Danio rerio csnk2a2a – Casein kinase 2, alpha prime polypeptide a

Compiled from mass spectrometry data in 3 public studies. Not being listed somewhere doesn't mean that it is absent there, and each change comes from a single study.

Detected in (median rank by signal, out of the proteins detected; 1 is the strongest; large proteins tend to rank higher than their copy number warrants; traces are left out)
* larva: no. 3400 of 6000 (1 study)
* larval trunk: no. 3600 of 6800 (1 study)
* PAC2 cells: no. 3500 of 6400 (1 study)